CCDC6 Coiled-coil domain containing 6, Macaca mulatta

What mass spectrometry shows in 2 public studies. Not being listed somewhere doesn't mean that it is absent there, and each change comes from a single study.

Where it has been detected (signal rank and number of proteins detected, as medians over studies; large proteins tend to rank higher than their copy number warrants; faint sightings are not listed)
  hippocampus; #1100 of 5800 (1 study)
  skin of back; #1200 of 5300 (1 study)
  fallopian tube; #1300 of 6400 (1 study)
  aortic arch; #1300 of 4800 (1 study)
  carotid artery; #1300 of 4500 (1 study)
  superior temporal gyrus; #1600 of 6000 (1 study)
  femoral artery; #1300 of 3500 (1 study)
  pituitary gland; #2000 of 7200 (1 study)
  frontal pole; #2100 of 6000 (1 study)
  uterus; #1900 of 4800 (1 study)
  hypothalamus; #2100 of 6100 (1 study)
  supramarginal gyrus; #2200 of 6200 (1 study)
  lung; #2200 of 6200 (1 study)
  ileocecum; #2200 of 5300 (1 study)
  spleen; #2700 of 6400 (1 study)
  femoral vein; #2000 of 3300 (1 study)
  duodenum; #2600 of 5900 (1 study)
  cecum; #3000 of 6500 (1 study)
  stomach; #3100 of 6600 (1 study)
  ovary; #2600 of 4400 (1 study)
  pancreas; #2900 of 5300 (1 study)
  kidney; #3600 of 5900 (1 study)
  adrenal gland; #4600 of 7100 (1 study)

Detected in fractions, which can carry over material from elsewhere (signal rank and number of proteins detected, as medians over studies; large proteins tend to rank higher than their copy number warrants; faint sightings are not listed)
  prefrontal cortex, heat-stable fraction; #330 of 1200 (1 study)

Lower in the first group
  elderly (23-27 years) vs young adult (7-8 years), in aortic arch of female rhesus macaques: 1.5× (n=4)